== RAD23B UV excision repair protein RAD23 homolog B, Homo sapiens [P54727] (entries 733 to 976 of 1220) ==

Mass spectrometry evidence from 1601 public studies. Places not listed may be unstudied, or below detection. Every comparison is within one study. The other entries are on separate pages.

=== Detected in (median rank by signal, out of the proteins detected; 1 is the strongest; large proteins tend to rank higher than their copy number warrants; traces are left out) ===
hTERT-BJ-5ta fibroblasts  rank 830 of 2300 (1 study)
bone marrow stromal stem cells  rank 1000 of 3700 (1 study)
UPMM2 cells  rank 940 of 3000 (1 study)
sperm  rank 880 of 2600 (9 studies, middle half 500 to 1200)
H226 cells  rank 980 of 3100 (1 study)
HFFF2 cells  rank 1400 of 6700 (1 study)
lung airway cells  rank 670 of 1500 (1 study)
dental pulp  rank 520 of 870 (1 study)
skin tumor  rank 1400 of 6500 (1 study)
endothelial cells  rank 1200 of 4300 (1 study)
myocardium  rank 950 of 2800 (1 study)
thyroid  rank 780 of 1900 (2 studies, 430 to 1100)
peripheral blood leukemia cells  rank 1300 of 5600 (3 studies, 970 to 1500)
KARPAS-45 cells  rank 1000 of 3400 (1 study)
AML cells  rank 1400 of 5800 (4 studies, 590 to 2400)
CD8+ CAR-T cells  rank 1400 of 6400 (1 study)
podocytes  rank 880 of 2400 (1 study)
Ishikawa cells  rank 1300 of 5400 (2 studies, 870 to 1800)
epithelium overlying fibroblastic foci  rank 900 of 2500 (1 study)
CHLA-266 cells  rank 940 of 2700 (1 study)
peripheral blood AML blasts  rank 1300 of 5500 (1 study)
muscle-tendon tissue  rank 990 of 3000 (1 study)
oocytes  rank 790 of 1900 (1 study)
saliva  rank 550 of 910 (2 studies, 540 to 550)
follicular fluid  rank 570 of 980 (1 study)
RH36 cells  rank 1200 of 4300 (1 study)
CD4+ CAR-T cells  rank 1300 of 5100 (1 study)
ECRF24 cells  rank 1100 of 3300 (1 study)
mature scar  rank 690 of 1400 (1 study)
thrombus  rank 880 of 2300 (1 study)
uterosacral ligament  rank 540 of 870 (1 study)
B cells  rank 1200 of 4400 (2 studies, 380 to 2100)
KM12 cells  rank 1400 of 5500 (2 studies, 810 to 1900)
tear fluid and conjunctival cells  rank 610 of 1100 (1 study)
bone marrow mesenchymal stem cells  rank 1200 of 4000 (3 studies, 920 to 2500)
left atrial appendage  rank 870 of 2200 (1 study)
seminal vesicle  rank 790 of 1800 (1 study)
MDA-MB-231-LM2 cells  rank 1400 of 5600 (1 study)
OSU-CLL cells  rank 540 of 840 (1 study)
HCCLM3 cells  rank 1400 of 5800 (1 study)
semen  rank 660 of 1300 (2 studies, 330 to 990)
gingival crevicular fluid (Homo sapiens with microbial community)  rank 930 of 2500 (1 study)
lung alveoli  rank 770 of 1700 (1 study)
drain fluid  rank 720 of 1500 (1 study)
oral squamous cell carcinoma  rank 1300 of 4600 (1 study)
CA1 region of hippocampus  rank 1400 of 5300 (1 study)
urothelial tumoroids  rank 1200 of 3800 (1 study)
monocytes (Homo sapiens with Zika virus)  rank 1000 of 2800 (1 study)
OV231 cells  rank 1600 of 7200 (1 study)
H9 embryonic stem cells  rank 1300 of 4600 (1 study)
HK-2 cells  rank 1300 of 4600 (2 studies, 1200 to 1400)
kidney cortex  rank 1300 of 4600 (2 studies, 1100 to 1500)
renal proximal tubular epithelial cells (Homo sapiens with BK polyomavirus)  rank 1700 of 7500 (1 study)
SiHa cells  rank 730 of 1400 (1 study)
SK-HEP-1 cells  rank 1200 of 3600 (1 study)
PEER cells  rank 1100 of 3400 (1 study)
JJN-3 cells  rank 1800 of 8400 (1 study)
placental villi  rank 1100 of 3200 (1 study)
HFFF-TERT fibroblasts (Homo sapiens with Human betaherpesvirus 5)  rank 1600 of 7000 (2 studies, 1500 to 1800)
EA.hy926 cells  rank 1800 of 7900 (2 studies, 610 to 2900)
mammary gland  rank 610 of 950 (1 study)
white matter  rank 1000 of 2600 (3 studies, 440 to 1300)
glioblastoma tumor  rank 1100 of 3100 (1 study)
temporal artery  rank 1300 of 4200 (1 study)
HSMM-C3 cells  rank 1300 of 4100 (1 study)
VM-Cub-1 cells  rank 980 of 2400 (1 study)
1411H cells  rank 920 of 2100 (1 study)
renal proximal tubular epithelial cells  rank 1800 of 7500 (1 study)
lung adenocarcinoma cells  rank 1700 of 7100 (2 studies, 1000 to 2400)
C-33 A cells  rank 750 of 1400 (1 study)
prefrontal cortex  rank 830 of 1600 (3 studies, 370 to 1200)
proximal tubular epithelial cells  rank 1600 of 6400 (1 study)
Flp-In T-REx 293 cells  rank 1900 of 8300 (1 study)
gastric tumor stroma  rank 820 of 1500 (1 study)
femoral artery  rank 1300 of 3600 (1 study)
temporal lobe  rank 1300 of 3800 (1 study)
N/TERT-1 keratinocytes  rank 1700 of 6900 (1 study)
skull bone marrow  rank 1400 of 4300 (1 study)
osteosarcoma cells  rank 1800 of 7100 (1 study)
glioblastoma stem cells  rank 1100 of 2900 (2 studies, 660 to 1600)
heart left ventricle  rank 1200 of 3100 (5 studies, 760 to 1600)
medulla oblongata  rank 1200 of 2900 (1 study)
SCaBER cells  rank 1600 of 5400 (1 study)
ascending colon  rank 1000 of 2300 (1 study)
3D intestinal model (Homo sapiens with Entamoeba histolytica)  rank 760 of 1200 (1 study)
small airway  rank 1100 of 2600 (1 study)
saliva (microbial community with Homo sapiens)  rank 740 of 1100 (1 study)
pancreatic ductal adenocarcinoma cells  rank 840 of 1400 (1 study)
RCC4 cells  rank 1800 of 6300 (1 study)
CuFi-5 cells  rank 1400 of 3700 (1 study)
giant cell tumor of bone cells  rank 1900 of 7000 (1 study)
451Lu cells  rank 1400 of 4000 (1 study)
T-ALL cells  rank 1900 of 7500 (1 study)
macrophages  rank 1400 of 3600 (2 studies, 1200 to 1500)
osteoblasts  rank 1900 of 7100 (1 study)
pelvis  rank 1700 of 5400 (1 study)
RMG-1 cells  rank 1200 of 2500 (1 study)
prostate tumor orthograft (Homo sapiens with Mus musculus)  rank 1200 of 2700 (1 study)
retinal pigment epithelium  rank 2000 of 7100 (1 study)
surgical drain fluid  rank 960 of 1700 (1 study)
appendix  rank 1100 of 2000 (1 study)
stem cell-derived cardiomyocyte aggregates  rank 1500 of 4000 (1 study)
olfactory mucosa  rank 1400 of 3300 (1 study)
temporal cortex  rank 1700 of 4800 (2 studies, 1400 to 2000)
iPSC-derived cardioids  rank 1600 of 4600 (1 study)
middle temporal gyrus  rank 1400 of 3200 (1 study)
parietal cortex  rank 1500 of 3700 (1 study)
RD cells (Homo sapiens with Enterovirus A71)  rank 1200 of 2600 (1 study)
Purkinje cells  rank 1400 of 3400 (1 study)
urine  rank 1200 of 2200 (5 studies, 1000 to 1600)
type 1 skeletal muscle fibers  rank 1100 of 1900 (1 study)
HFE cells  rank 1000 of 1700 (1 study)
outer annulus fibrosus  rank 960 of 1500 (1 study)
meninges  rank 1300 of 2800 (2 studies)
sensorimotor cortex  rank 1400 of 3200 (1 study)
spleen  rank 1400 of 3200 (1 study)
fibroblasts (Homo sapiens with Murine respirovirus)  rank 2200 of 7300 (1 study)
K029A cells  rank 2100 of 6600 (1 study)
type 2 skeletal muscle fibers  rank 1100 of 1900 (1 study)
PANC-1 and stellate cell co-culture  rank 1200 of 2200 (1 study)
B-ALL cells  rank 1100 of 1800 (1 study)
occipital artery  rank 1700 of 4200 (1 study)
organotypic epidermis  rank 2200 of 6700 (1 study)
NUGC cells  rank 1300 of 2200 (1 study)
cultured breast cell line  rank 2200 of 6900 (1 study)
92-1 cells  rank 1500 of 2900 (1 study)
olfactory bulb  rank 1500 of 3000 (2 studies, 860 to 2100)
KBM-7 cells  rank 2400 of 7500 (1 study)
right atrial appendage  rank 1700 of 3900 (1 study)
adrenal medulla  rank 1400 of 2400 (1 study)
sputum  rank 1300 of 2200 (2 studies, 840 to 1800)
MUTZ-3 cells  rank 1800 of 4200 (1 study)
MKN cells  rank 1400 of 2200 (1 study)
HFF cells infected with parasites (Toxoplasma gondii with Homo sapiens)  rank 1900 of 4000 (1 study)
cultured adipocytes  rank 2300 of 6000 (1 study)
mammary epithelial and breast cancer cell lines  rank 2000 of 4300 (1 study)
HFE145 cells  rank 1500 of 2400 (1 study)
intermediate monocytes  rank 2000 of 4100 (1 study)
HFFF2 cells (Homo sapiens with Human betaherpesvirus 5)  rank 2600 of 6800 (1 study)
3D bone model  rank 1900 of 3300 (1 study)
SW480 and SW620 cells  rank 2000 of 3700 (1 study)
KM12SM cells  rank 3000 of 6700 (1 study)
pelvis bone marrow  rank 2900 of 5500 (1 study)
brainstem  rank 2600 of 4000 (1 study)
intracellular in epithelial cells (Pseudomonas aeruginosa with Homo sapiens)  rank 2700 of 4200 (1 study)
THP-1 cells (Homo sapiens with Semliki Forest virus)  rank 2900 of 4900 (1 study)
KM12C cells  rank 3800 of 6800 (1 study)
vertebra bone marrow  rank 3600 of 5400 (1 study)

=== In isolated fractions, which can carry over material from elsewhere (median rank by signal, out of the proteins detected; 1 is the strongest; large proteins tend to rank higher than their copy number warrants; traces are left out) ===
PC-3 cells, extracellular vesicles  rank 120 of 3600 (1 study)
hippocampus, lysis buffer extract  rank 170 of 4300 (1 study)
SW480 cells, culture medium  rank 180 of 5100 (1 study)
LS1034 cells, culture medium  rank 200 of 5700 (1 study)
IMR-90 cells, soluble fraction  rank 260 of 7100 (1 study)
HEK293F cells, cytosol  rank 170 of 2900 (1 study)
myotubes, culture medium  rank 170 of 2500 (1 study)
BxPC-3 cells, culture medium  rank 190 of 2600 (1 study)
neuroblastoma tumoroids, culture medium  rank 150 of 1200 (1 study)
colorectal cancer cell lines, culture medium  rank 280 of 4100 (1 study)
MDA-MB-231 cells, cytosol  rank 280 of 4200 (1 study)
foreskin fibroblasts, cytoplasm  rank 350 of 5900 (1 study)
retina, lysis buffer extract  rank 300 of 4400 (1 study)
neutrophils, cytosol  rank 190 of 1500 (1 study)
HCT116 cells, cytoplasm  rank 280 of 3200 (1 study)
engineered vascular tissue, soluble extract  rank 440 of 8100 (1 study)
BEAS-2B cells, cytoplasm  rank 310 of 3800 (1 study)
A549 cells, culture medium  rank 270 of 2900 (2 studies, 220 to 320)
amniotic epithelial cells, culture medium  rank 160 of 890 (1 study)
iPSC-derived astrocytes, culture medium  rank 300 of 3100 (1 study)
PANC-1 cells, culture medium  rank 280 of 2800 (1 study)
HEK293 cells, culture medium  rank 280 of 2500 (1 study)
hippocampus, RIPA buffer extract  rank 360 of 4200 (1 study)
HaCaT cells, culture medium  rank 180 of 980 (2 studies, 150 to 210)
3D bone model, culture medium  rank 290 of 2300 (1 study)
pancreatic cancer cell lines, culture medium  rank 390 of 4100 (1 study)
dental pulp stem cells, culture medium  rank 300 of 2300 (1 study)
bone marrow mesenchymal stromal cells, culture medium  rank 280 of 1900 (1 study)
stem cells from human exfoliated deciduous teeth, culture medium  rank 290 of 2100 (1 study)
HEK293 cells, soluble fraction  rank 420 of 4300 (1 study)
HNSCC cell lines, culture medium  rank 350 of 3000 (1 study)
Huh7 cells, culture medium  rank 240 of 1400 (1 study)
WI-26 fibroblasts, culture medium  rank 290 of 2000 (1 study)
MDS-L cells, nucleus  rank 320 of 2400 (1 study)
lung cancer cell lines, culture medium  rank 420 of 4100 (1 study)
cancer-associated myofibroblasts, culture medium  rank 210 of 1000 (1 study)
pancreatic stellate cells, culture medium  rank 310 of 2100 (1 study)
MIA PaCa-2 cells, culture medium  rank 340 of 2600 (2 studies, 300 to 380)
fibroblasts, cytosol  rank 530 of 6100 (1 study)
endothelial cell-pericyte junctions, cell-cell junctions  rank 170 of 630 (1 study)
HIPEC cells, extracellular vesicles  rank 330 of 2200 (1 study)
amniotic mesenchymal stem cells, culture medium  rank 220 of 970 (1 study)
1411H cells, culture medium  rank 230 of 990 (1 study)
cancer-associated fibroblasts, culture medium  rank 460 of 4100 (1 study)
fibroblasts, cytosol (Homo sapiens with Murine respirovirus)  rank 560 of 5900 (1 study)
MHCC97L cells, culture medium  rank 240 of 1100 (1 study)
HL-60 cells, nucleus  rank 320 of 1900 (1 study)
Caco-2 cells, culture medium  rank 330 of 2000 (1 study)
16HBE14o- cells, extracellular vesicles  rank 210 of 830 (1 study)
hippocampus, extracellular vesicles  rank 220 of 870 (1 study)
HPDE cells, culture medium  rank 330 of 2000 (1 study)
HEK293F cells, cytoplasm  rank 570 of 5700 (1 study)
naive pluripotent stem cells, chromatin  rank 580 of 5600 (1 study)
leukocyte- and platelet-rich fibrin, culture medium  rank 230 of 900 (1 study)
glioblastoma cells, culture medium  rank 380 of 2300 (2 studies, 340 to 420)
OE21 cells, culture medium  rank 280 of 1200 (1 study)
MIA PaCa-2 cells, soluble fraction  rank 360 of 2000 (1 study)
HEK293 cells, cytosol  rank 490 of 3500 (1 study)
pancreatic ductal adenocarcinoma cells, secretome  rank 460 of 3100 (1 study)
fibroblasts, mitochondria-enriched membranes  rank 470 of 3100 (1 study)
colorectal cancer organoids, culture medium  rank 520 of 3700 (1 study)
HIPEC cells, extracellular vesicles (Homo sapiens with Human betaherpesvirus 5)  rank 410 of 2300 (1 study)
HEK293T cells, extracellular vesicles  rank 510 of 3400 (2 studies, 400 to 620)
brain microvascular endothelial cells, culture medium  rank 360 of 1700 (1 study)
U937 cells, culture medium  rank 400 of 2100 (1 study)
Expi293F cells, extracellular vesicles  rank 470 of 2900 (1 study)
brain, total lysate  rank 290 of 1100 (1 study)
HEK293 cells, nucleoplasm  rank 570 of 4000 (1 study)
RKO cells, culture medium  rank 430 of 2200 (1 study)
SW1573 cells, culture medium  rank 290 of 970 (1 study)
adipocytes, culture medium  rank 370 of 1600 (1 study)
HS-5 cells, culture medium  rank 420 of 1900 (1 study)
HBEC34-KT cells, culture medium  rank 360 of 1400 (1 study)
BEAS-2B cells, nucleus  rank 580 of 3600 (1 study)
MCF10A cells, extracellular vesicles  rank 440 of 2100 (1 study)
mesenchymal stromal cells, extracellular vesicles  rank 450 of 2200 (1 study)
BLaER1 cells, chromatin  rank 670 of 4800 (1 study)
seminal plasma, extracellular vesicles  rank 460 of 2200 (1 study)
HCT116 cells, membranes  rank 600 of 3800 (1 study)
retina, RIPA buffer extract  rank 680 of 4600 (1 study)
MDA-MB-231 cells, extracellular vesicles  rank 460 of 2100 (2 studies, 450 to 470)
keratinocytes, culture medium  rank 410 of 1600 (1 study)
liver, microsomes  rank 630 of 3800 (1 study)
MDA-MB-231 cells, culture medium  rank 510 of 2500 (2 studies)
HEK293T cells, microsomes  rank 830 of 6400 (1 study)
JEG-3 cells, extracellular vesicles (Homo sapiens with Zika virus)  rank 440 of 1600 (1 study)
LAPC-4 cells, extracellular vesicles  rank 810 of 5600 (1 study)
skin, cellular extract  rank 420 of 1500 (1 study)
white matter, extracellular vesicles  rank 650 of 3500 (1 study)
neuroblastoma xenograft, plasma membrane  rank 720 of 4300 (1 study)
MEG-01 cells, secretome  rank 530 of 2300 (1 study)
16HBE14o- cells, microvesicles  rank 680 of 3800 (1 study)
JEG-3 cells, extracellular vesicles  rank 460 of 1600 (1 study)
liver, low-speed pellet  rank 680 of 3600 (1 study)
16HBE14o- cells, microvesicles (Homo sapiens with Mycobacteroides abscessus)  rank 760 of 4500 (1 study)
angular gyrus, sarkosyl-insoluble fraction  rank 730 of 4000 (1 study)